Title: TOPAZ1 (Protein TOPAZ1), Homo sapiens

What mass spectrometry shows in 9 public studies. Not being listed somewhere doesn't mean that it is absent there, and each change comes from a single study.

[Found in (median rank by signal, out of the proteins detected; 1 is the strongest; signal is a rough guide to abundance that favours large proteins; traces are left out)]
decidua [rank 250 of 1900 (1 study)]
chorionic villi [rank 400 of 1500 (1 study)]
urinary bladder [rank 720 of 1600 (1 study)]
heart left ventricle [rank 1600 of 2500 (1 study)]
SCC61 cells [rank 2100 of 3300 (1 study)]
JSQ-3 cells [rank 2200 of 3300 (1 study)]
A673 cells [rank 4200 of 6300 (1 study)]
gastric cancer cell lines [rank 5200 of 7500 (1 study)]
lymphoma cell lines [rank 6000 of 9100 (1 study)]
kidney tubular epithelial cells [rank 6200 of 9200 (1 study)]